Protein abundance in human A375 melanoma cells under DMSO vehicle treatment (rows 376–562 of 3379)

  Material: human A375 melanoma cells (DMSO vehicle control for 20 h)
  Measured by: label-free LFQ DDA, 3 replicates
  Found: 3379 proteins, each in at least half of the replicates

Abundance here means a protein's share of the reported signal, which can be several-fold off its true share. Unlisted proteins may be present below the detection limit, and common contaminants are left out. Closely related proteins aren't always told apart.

| rank | gene name | accession | protein name | share (ppm) |
| --- | --- | --- | --- | --- |
| 376 | GTPBP4 | Q9BZE4 | GTP-binding protein 4 | 490 |
| 377 | PRPF19 | Q9UMS4 | Pre-mRNA-processing factor 19 | 490 |
| 378 | CYCS | P99999 | Cytochrome c | 490 |
| 379 | STRAP | Q9Y3F4 | Serine-threonine kinase receptor-associated protein | 490 |
| 380 | CAPZB | P47756 | F-actin-capping protein subunit beta | 480 |
| 381 | DDX46 | Q7L014 | Probable ATP-dependent RNA helicase DDX46 | 480 |
| 382 | RPL34 | P49207 | Large ribosomal subunit protein eL34 | 480 |
| 383 | CTPS1 | P17812 | CTP synthase 1 | 480 |
| 384 | MAT2A | P31153 | S-adenosylmethionine synthase isoform type-2 | 480 |
| 385 | ATAD3A | Q9NVI7 | ATPase family AAA domain-containing protein 3A | 480 |
| 386 | GNAI2 | P04899 | Guanine nucleotide-binding protein G(i) subunit alpha-2 | 480 |
| 387 | FH | P07954 | Fumarate hydratase, mitochondrial | 480 |
| 388 | U2AF2 | P26368 | Splicing factor U2AF 65 kDa subunit | 480 |
| 389 | RPL38 | P63173 | Large ribosomal subunit protein eL38 | 470 |
| 390 | TFRC | P02786 | Transferrin receptor protein 1 | 470 |
| 391 | GART | P22102 | Trifunctional purine biosynthetic protein adenosine-3 | 470 |
| 392 | PSMD13 | Q9UNM6 | 26S proteasome non-ATPase regulatory subunit 13 | 470 |
| 393 | NOP2 | P46087 | 28S rRNA (cytosine(4447)-C(5))-methyltransferase | 460 |
| 394 | MCM3 | P25205 | DNA replication licensing factor MCM3 | 460 |
| 395 | LMNB2 | Q03252 | Lamin-B2 | 460 |
| 396 | DDX17 | Q92841 | Probable ATP-dependent RNA helicase DDX17 | 460 |
| 397 | PSIP1 | O75475 | PC4 and SFRS1-interacting protein | 460 |
| 398 | TPR | P12270 | Nucleoprotein TPR | 460 |
| 399 | RHOA | P61586 | Transforming protein RhoA | 460 |
| 400 | RPL35 | P42766 | Large ribosomal subunit protein uL29 | 450 |
| 401 | GMPS | P49915 | GMP synthase [glutamine-hydrolyzing] | 450 |
| 402 | PRDX2 | P32119 | Peroxiredoxin-2 | 450 |
| 403 | G6PD | P11413 | Glucose-6-phosphate 1-dehydrogenase | 450 |
| 404 | UPF1 | Q92900 | Regulator of nonsense transcripts 1 | 450 |
| 405 | FTSJ3 | Q8IY81 | pre-rRNA 2'-O-ribose RNA methyltransferase FTSJ3 | 450 |
| 406 | EIF2S1 | P05198 | Eukaryotic translation initiation factor 2 subunit 1 | 450 |
| 407 | RCC2 | Q9P258 | Protein RCC2 | 450 |
| 408 | MCM7 | P33993 | DNA replication licensing factor MCM7 | 440 |
| 409 | FUBP1 | Q96AE4 | Far upstream element-binding protein 1 | 440 |
| 410 | HUWE1 | Q7Z6Z7 | E3 ubiquitin-protein ligase HUWE1 | 440 |
| 411 | SMARCA5 | O60264 | SWI/SNF-related matrix-associated actin-dependent regulator of chromatin subfamily A member 5 | 440 |
| 412 | COPB2 | P35606 | Coatomer subunit beta' | 440 |
| 413 | ITGB1 | P05556 | Integrin beta-1 | 440 |
| 414 | DLD | P09622 | Dihydrolipoyl dehydrogenase, mitochondrial | 440 |
| 415 | VDAC1 | P21796 | Non-selective voltage-gated ion channel VDAC1 | 440 |
| 416 | ALDH18A1 | P54886 | Delta-1-pyrroline-5-carboxylate synthase | 440 |
| 417 | SERPINH1 | P50454 | Serpin H1 | 440 |
| 418 | SLC7A5 | Q01650 | Large neutral amino acids transporter small subunit 1 | 440 |
| 419 | ETFB | P38117 | Electron transfer flavoprotein subunit beta | 440 |
| 420 | IPO7 | O95373 | Importin-7 | 440 |
| 421 | GTF2I | P78347 | General transcription factor II-I | 440 |
| 422 | TUBB3 | Q13509 | Tubulin beta-3 chain | 440 |
| 423 | BRIX1 | Q8TDN6 | Ribosome biogenesis protein BRX1 homolog | 430 |
| 424 | PSMD6 | Q15008 | 26S proteasome non-ATPase regulatory subunit 6 | 430 |
| 425 | KRT18 | P05783 | Keratin, type I cytoskeletal 18 | 430 |
| 426 | HADHB | P55084 | Trifunctional enzyme subunit beta, mitochondrial | 430 |
| 427 | EEF1B2 | P24534 | Elongation factor 1-beta | 430 |
| 428 | COPG1 | Q9Y678 | Coatomer subunit gamma-1 | 420 |
| 429 | RPS12 | P25398 | Small ribosomal subunit protein eS12 | 420 |
| 430 | ACSL3 | O95573 | Fatty acid CoA ligase Acsl3 | 420 |
| 431 | FUS | P35637 | RNA-binding protein FUS | 420 |
| 432 | ATP5PB | P24539 | ATP synthase peripheral stalk subunit b, mitochondrial | 420 |
| 433 | AK2 | P54819 | Adenylate kinase 2, mitochondrial | 420 |
| 434 | RBM14 | Q96PK6 | RNA-binding protein 14 | 420 |
| 435 | MYL12B/MYL9 | O14950 | Myosin regulatory light chain 12B | 420 |
| 436 | PPM1G | O15355 | Protein phosphatase 1G | 420 |
| 437 | MTAP | Q13126 | S-methyl-5'-thioadenosine phosphorylase | 420 |
| 438 | LETM1 | O95202 | Mitochondrial proton/calcium exchanger protein | 420 |
| 439 | UAP1 | Q16222 | UDP-N-acetylhexosamine pyrophosphorylase | 420 |
| 440 | PSMB5 | P28074 | Proteasome subunit beta type-5 | 420 |
| 441 | SRSF7 | Q16629 | Serine/arginine-rich splicing factor 7 | 420 |
| 442 | CYB5R3 | P00387 | NADH-cytochrome b5 reductase 3 | 410 |
| 443 | PSMC1 | P62191 | 26S proteasome regulatory subunit 4 | 410 |
| 444 | RBBP4 | Q09028 | Histone-binding protein RBBP4 | 410 |
| 445 | HNRNPAB | Q99729 | Heterogeneous nuclear ribonucleoprotein A/B | 410 |
| 446 | LMAN1 | P49257 | Protein ERGIC-53 | 410 |
| 447 | FLII | Q13045 | Protein flightless-1 homolog | 410 |
| 448 | ATP5PO | P48047 | ATP synthase peripheral stalk subunit OSCP, mitochondrial | 410 |
| 449 | PABPC4 | Q13310 | Polyadenylate-binding protein 4 | 410 |
| 450 | MYH10 | P35580 | Myosin-10 | 410 |
| 451 | TAF15 | Q92804 | TATA-binding protein-associated factor 2N | 410 |
| 452 | RCC1 | P18754 | Regulator of chromosome condensation | 410 |
| 453 | HNRNPA3 | P51991 | Heterogeneous nuclear ribonucleoprotein A3 | 410 |
| 454 | RPL31 | P62899 | Large ribosomal subunit protein eL31 | 410 |
| 455 | CSPG4 | Q6UVK1 | Chondroitin sulfate proteoglycan 4 | 410 |
| 456 | DDX18 | Q9NVP1 | ATP-dependent RNA helicase DDX18 | 410 |
| 457 | IARS2 | Q9NSE4 | Isoleucine--tRNA ligase, mitochondrial | 410 |
| 458 | FAF2 | Q96CS3 | FAS-associated factor 2 | 400 |
| 459 | FKBP10 | Q96AY3 | Peptidyl-prolyl cis-trans isomerase FKBP10 | 400 |
| 460 | NAA15 | Q9BXJ9 | N-alpha-acetyltransferase 15, NatA auxiliary subunit | 400 |
| 461 | MTA2 | O94776 | Metastasis-associated protein MTA2 | 400 |
| 462 | SF3A3 | Q12874 | Splicing factor 3A subunit 3 | 400 |
| 463 | HNRNPA0 | Q13151 | Heterogeneous nuclear ribonucleoprotein A0 | 400 |
| 464 | PGD | P52209 | 6-phosphogluconate dehydrogenase, decarboxylating | 400 |
| 465 | RAC1/RAC3 | P63000 | Ras-related C3 botulinum toxin substrate 1 | 400 |
| 466 | UBA2 | Q9UBT2 | SUMO-activating enzyme subunit 2 | 400 |
| 467 | COX4I1 | P13073 | Cytochrome c oxidase subunit 4 isoform 1, mitochondrial | 400 |
| 468 | SRPRA | P08240 | Signal recognition particle receptor subunit alpha | 400 |
| 469 | EIF3E | P60228 | Eukaryotic translation initiation factor 3 subunit E | 400 |
| 470 | ATP5F1C | P36542 | ATP synthase F(1) complex subunit gamma, mitochondrial | 390 |
| 471 | ADAR | P55265 | Double-stranded RNA-specific adenosine deaminase | 390 |
| 472 | RRBP1 | Q9P2E9 | Ribosome-binding protein 1 | 390 |
| 473 | USP5 | P45974 | Ubiquitin carboxyl-terminal hydrolase 5 | 390 |
| 474 | NIBAN2 | Q96TA1 | Protein Niban 2 | 390 |
| 475 | TMPO | P42166 | Lamina-associated polypeptide 2, isoform alpha | 390 |
| 476 | TXNDC5 | Q8NBS9 | Thioredoxin domain-containing protein 5 | 390 |
| 477 | MCM4 | P33991 | DNA replication licensing factor MCM4 | 390 |
| 478 | PARK7 | Q99497 | Parkinson disease protein 7 | 380 |
| 479 | HARS1 | P12081 | Histidine--tRNA ligase, cytoplasmic | 380 |
| 480 | SNRPN/SNRPB | P63162 | Small nuclear ribonucleoprotein-associated protein N | 380 |
| 481 | HMGB2 | P26583 | High mobility group protein B2 | 380 |
| 482 | DDOST | P39656 | Dolichyl-diphosphooligosaccharide--protein glycosyltransferase 48 kDa subunit | 380 |
| 483 | MRTO4 | Q9UKD2 | mRNA turnover protein 4 homolog | 380 |
| 484 | EPB41L2 | O43491 | Band 4.1-like protein 2 | 380 |
| 485 | TXNRD1 | Q16881 | Thioredoxin reductase 1, cytoplasmic | 380 |
| 486 | THRAP3 | Q9Y2W1 | Thyroid hormone receptor-associated protein 3 | 380 |
| 487 | RPL18A | Q02543 | Large ribosomal subunit protein eL20 | 370 |
| 488 | GNB1 | P62873 | Guanine nucleotide-binding protein G(I)/G(S)/G(T) subunit beta-1 | 370 |
| 489 | MARS1 | P56192 | Methionine--tRNA ligase, cytoplasmic | 370 |
| 490 | YBX1 | P67809 | Y-box-binding protein 1 | 370 |
| 491 | EBNA1BP2 | Q99848 | Probable rRNA-processing protein EBP2 | 370 |
| 492 | COTL1 | Q14019 | Coactosin-like protein | 370 |
| 493 | ARCN1 | P48444 | Coatomer subunit delta | 370 |
| 494 | CBX3 | Q13185 | Chromobox protein homolog 3 | 370 |
| 495 | ARF4 | P18085 | ADP-ribosylation factor 4 | 370 |
| 496 | RPL37A | P61513 | Large ribosomal subunit protein eL43 | 370 |
| 497 | ECPAS | Q5VYK3 | Proteasome adapter and scaffold protein ECM29 | 360 |
| 498 | PSMA6 | P60900 | Proteasome subunit alpha type-6 | 360 |
| 499 | ETF1 | P62495 | Eukaryotic peptide chain release factor subunit 1 | 360 |
| 500 | DLST | P36957 | Dihydrolipoyllysine-residue succinyltransferase component of 2-oxoglutarate dehydrogenase complex, mitochondrial | 360 |
| 501 | HP1BP3 | Q5SSJ5 | Heterochromatin protein 1-binding protein 3 | 360 |
| 502 | RAB6A/RAB6B | P20340 | Ras-related protein Rab-6A | 360 |
| 503 | MVP | Q14764 | Major vault protein | 360 |
| 504 | EIF3D | O15371 | Eukaryotic translation initiation factor 3 subunit D | 360 |
| 505 | MT-CO2 | P00403 | Cytochrome c oxidase subunit 2 | 360 |
| 506 | MKI67 | P46013 | Proliferation marker protein Ki-67 | 360 |
| 507 | PRDX3 | P30048 | Thioredoxin-dependent peroxide reductase, mitochondrial | 360 |
| 508 | DKC1 | O60832 | H/ACA ribonucleoprotein complex subunit DKC1 | 360 |
| 509 | RALY | Q9UKM9 | RNA-binding protein Raly | 360 |
| 510 | UQCRC2 | P22695 | Cytochrome b-c1 complex subunit 2, mitochondrial | 360 |
| 511 | ANKLE2 | Q86XL3 | Ankyrin repeat and LEM domain-containing protein 2 | 360 |
| 512 | CORO1C | Q9ULV4 | Coronin-1C | 360 |
| 513 | GSTO1 | P78417 | Glutathione S-transferase omega-1 | 360 |
| 514 | VAPA | Q9P0L0 | Vesicle-associated membrane protein-associated protein A | 360 |
| 515 | ACOT7 | O00154 | Cytosolic acyl coenzyme A thioester hydrolase | 360 |
| 516 | MAGOHB | Q96A72 | Protein mago nashi homolog 2 | 360 |
| 517 | HPRT1 | P00492 | Hypoxanthine-guanine phosphoribosyltransferase | 350 |
| 518 | GNL3 | Q9BVP2 | Guanine nucleotide-binding protein-like 3 | 350 |
| 519 | RAB11B | Q15907 | Ras-related protein Rab-11B | 350 |
| 520 | TUBB6 | Q9BUF5 | Tubulin beta-6 chain | 350 |
| 521 | RTN4 | Q9NQC3 | Reticulon-4 | 350 |
| 522 | SRP14 | P37108 | Signal recognition particle 14 kDa protein | 350 |
| 523 | DBN1 | Q16643 | Drebrin | 350 |
| 524 | EIF3F | O00303 | Eukaryotic translation initiation factor 3 subunit F | 350 |
| 525 | SLC2A1 | P11166 | Solute carrier family 2, facilitated glucose transporter member 1 | 350 |
| 526 | CSNK2A1/CSNK2A3 | P68400 | Casein kinase II subunit alpha | 350 |
| 527 | SFXN1 | Q9H9B4 | Sideroflexin-1 | 340 |
| 528 | PUM3 | Q15397 | Pumilio homolog 3 | 340 |
| 529 | USP14 | P54578 | Ubiquitin carboxyl-terminal hydrolase 14 | 340 |
| 530 | SF1 | Q15637 | Splicing factor 1 | 340 |
| 531 | HSD17B4 | P51659 | Peroxisomal multifunctional enzyme type 2 | 340 |
| 532 | ST13/ST13P4/ST13P5 | P50502 | Hsc70-interacting protein | 340 |
| 533 | MCM5 | P33992 | DNA replication licensing factor MCM5 | 340 |
| 534 | EIF2S2 | P20042 | Eukaryotic translation initiation factor 2 subunit 2 | 340 |
| 535 | ALYREF | Q86V81 | THO complex subunit 4 | 340 |
| 536 | MTCH2 | Q9Y6C9 | Mitochondrial carrier homolog 2 | 340 |
| 537 | IPO9 | Q96P70 | Importin-9 | 340 |
| 538 | TCOF1 | Q13428 | Treacle protein | 340 |
| 539 | PDCD11 | Q14690 | Protein RRP5 homolog | 340 |
| 540 | ANP32E | Q9BTT0 | Acidic leucine-rich nuclear phosphoprotein 32 family member E | 330 |
| 541 | ELAVL1 | Q15717 | ELAV-like protein 1 | 330 |
| 542 | MCM2 | P49736 | DNA replication licensing factor MCM2 | 330 |
| 543 | SRPRB | Q9Y5M8 | Signal recognition particle receptor subunit beta | 330 |
| 544 | EIF2A | Q9BY44 | Eukaryotic translation initiation factor 2A | 330 |
| 545 | NDUFS1 | P28331 | NADH-ubiquinone oxidoreductase 75 kDa subunit, mitochondrial | 330 |
| 546 | STOML2 | Q9UJZ1 | Stomatin-like protein 2, mitochondrial | 330 |
| 547 | HNRNPDL | O14979 | Heterogeneous nuclear ribonucleoprotein D-like | 330 |
| 548 | PSME2 | Q9UL46 | Proteasome activator complex subunit 2 | 330 |
| 549 | RNPEP | Q9H4A4 | Aminopeptidase B | 330 |
| 550 | TECR | Q9NZ01 | Very-long-chain enoyl-CoA reductase | 330 |
| 551 | DNM1L | O00429 | Dynamin-1-like protein | 320 |
| 552 | PSME1 | Q06323 | Proteasome activator complex subunit 1 | 320 |
| 553 | PSMD12 | O00232 | 26S proteasome non-ATPase regulatory subunit 12 | 320 |
| 554 | CSDE1 | O75534 | Cold shock domain-containing protein E1 | 320 |
| 555 | SRRT | Q9BXP5 | Serrate RNA effector molecule homolog | 320 |
| 556 | PES1 | O00541 | Pescadillo homolog | 320 |
| 557 | APEX1 | P27695 | DNA repair nuclease/redox regulator APEX1 | 320 |
| 558 | ARPC2 | O15144 | Actin-related protein 2/3 complex subunit 2 | 320 |
| 559 | RPL24 | P83731 | Large ribosomal subunit protein eL24 | 320 |
| 560 | NAT10 | Q9H0A0 | RNA cytidine acetyltransferase | 320 |
| 561 | ABCE1 | P61221 | ATP-binding cassette sub-family E member 1 | 320 |
| 562 | USP7 | Q93009 | Ubiquitin carboxyl-terminal hydrolase 7 | 320 |